Dnm2 Dynamin-2 in Rattus norvegicus [P39052]

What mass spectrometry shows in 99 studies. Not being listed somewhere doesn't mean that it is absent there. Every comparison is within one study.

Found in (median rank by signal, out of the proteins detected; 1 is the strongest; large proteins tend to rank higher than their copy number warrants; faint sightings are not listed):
oligodendrocyte precursor cells  #150 of 3400 (1 study)
right atrium  #450 of 5700 (1 study)
neurointermediate lobe of pituitary  #510 of 7400 (2 studies, 470 to 550)
left atrium  #450 of 5600 (1 study)
lung  #440 of 5100 (3 studies, 430 to 660)
C6 cells  #230 of 1300 (1 study)
NR8383 cells  #390 of 3700 (2 studies, 230 to 540)
INS-1 832/13 cells  #360 of 3200 (1 study)
NR8383 macrophages  #240 of 1300 (1 study)
cardiomyocyte-neuron co-culture  #330 of 2500 (1 study)
ependymal cells  #240 of 1100 (1 study)
PC12 cells  #430 of 3600 (3 studies, 350 to 2000)
left ventricle  #570 of 5400 (1 study)
prostate  #490 of 3900 (1 study)
biotube graft  #340 of 1600 (1 study)
right ventricle  #620 of 5300 (1 study)
neocortex  #500 of 3300 (1 study)
INS-1 cells  #620 of 5000 (1 study)
trigeminal ganglion  #660 of 4800 (1 study)
INS-1E cells  #760 of 6300 (2 studies, 440 to 1100)
spleen  #550 of 2600 (1 study)
glomerulus  #850 of 6200 (1 study)
cardiac fibroblasts  #620 of 2800 (1 study)
medial amygdala  #820 of 4500 (1 study)
heart ventricle  #560 of 2100 (1 study)
cardiomyocytes  #720 of 3500 (4 studies, 350 to 1700)
nucleus accumbens  #990 of 5900 (2 studies, 270 to 1700)
submandibular gland  #890 of 4700 (1 study)
spermatids  #860 of 4200 (1 study)
cultured neuronal cells  #1100 of 6300 (1 study)
kidney tubules  #1100 of 5900 (1 study)
spermatocytes  #920 of 4300 (1 study)
Sertoli cells  #940 of 4400 (1 study)
astrocytes  #870 of 3700 (1 study)
heart  #950 of 4000 (11 studies, middle half 860 to 1200)
medial prefrontal cortex  #1000 of 4500 (1 study)
hippocampus  #1000 of 4400 (9 studies, middle half 510 to 1300)
thymus  #950 of 3800 (1 study)
testis  #850 of 3000 (4 studies, 590 to 880)
kidney  #980 of 4000 (6 studies, 510 to 1600)
blood  #580 of 1400 (1 study)
cortical neurons  #1100 of 4700 (1 study)
R28 cells  #1100 of 4200 (1 study)
primitive heart tube  #1400 of 7100 (1 study)
ovary  #890 of 2400 (1 study)
heart primordium  #1600 of 7200 (1 study)
colon  #780 of 1800 (1 study)
brain  #1100 of 3200 (9 studies, middle half 430 to 1500)
liver  #1100 of 3300 (12 studies, middle half 1000 to 1200)
skeletal muscle  #1100 of 2600 (2 studies, 1000 to 1100)
bone marrow mesenchymal stromal cells  #1800 of 7300 (1 study)
frontal cortex  #1700 of 5800 (2 studies, 1500 to 1900)
spinal cord  #1800 of 6200 (3 studies, 1300 to 4400)
cerebellar white matter  #1700 of 4900 (1 study)
spinal dorsal horn  #1000 of 1700 (1 study)
RCS cells  #1400 of 3400 (1 study)
heart left ventricle  #1400 of 3300 (3 studies, 1000 to 1500)
lateral septum  #1600 of 3800 (1 study)
cochlea  #1200 of 2000 (1 study)
atrial cardiomyocytes  #1900 of 4400 (1 study)
cerebral cortex  #2000 of 3900 (1 study)
cerebellum molecular layer  #2600 of 5100 (1 study)

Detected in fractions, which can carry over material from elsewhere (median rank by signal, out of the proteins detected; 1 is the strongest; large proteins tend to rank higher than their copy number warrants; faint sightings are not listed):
INS-1E cells, cytoplasm  #530 of 6800 (1 study)
brain, synaptic vesicles  #380 of 2300 (2 studies, 120 to 640)
right ventricle, mitochondria  #520 of 2500 (1 study)
striatum, membranes  #520 of 2400 (1 study)
hippocampus, synaptoneurosomes  #750 of 3800 (1 study)
PC12 cells, culture medium  #580 of 1900 (1 study)
cultured neuronal cells, culture medium  #810 of 2900 (1 study)
L6 myoblasts, membranes  #1300 of 6200 (1 study)
frontal cortex, synaptosomes  #1900 of 6700 (1 study)
INS-1E cells, membranes  #2700 of 9300 (1 study)

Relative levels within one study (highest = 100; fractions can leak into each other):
lung 100, brain 91, testis 80, spleen 70, down to skeletal muscle 22
lung 100, testis 71, kidney 60, skeletal muscle 46
fractions of INS-1E cells: cytoplasm 100, whole 33, membranes 9, nucleus 7

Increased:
membrane-enriched fraction of rat L6 myoblast cell line differentiated into myotubes | 3 days of differentiation vs undifferentiated myoblasts | 1.3-fold (n=3)
membrane-enriched fraction of rat L6 myoblast cell line differentiated into myotubes | 7-day myotubes vs undifferentiated myoblasts | 1.5-fold (n=3)
liver microsomal fraction of adult male Wistar rats | morphine (10 mg/kg daily, 10 days) vs saline control | 1.6-fold (n=3)

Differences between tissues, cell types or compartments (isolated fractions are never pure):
femoral bone tissue of rats | defect callus with scaffold vs contralateral bone, diabetic rats, 21 days | 1.4-fold lower (n=4)
Rattus norvegicus INS-1E cells | cytoplasm vs total lysate | 2.3-fold higher (n=3)
Rattus norvegicus INS-1E cells | membrane fraction vs total lysate | 4.4-fold lower (n=3)
Rattus norvegicus INS-1E cells | nucleus vs total lysate | 4.6-fold lower (n=3)
Rattus norvegicus | liver vs brain | 2.6-fold lower (n=8, technical repeats)
Rattus norvegicus | lung vs kidney | 1.5-fold higher (n=4)
Rattus norvegicus | skeletal muscle vs liver, both fresh frozen | 1.9-fold lower (n=4)
Rattus norvegicus | testis vs liver, both fresh frozen | 2-fold higher (n=4)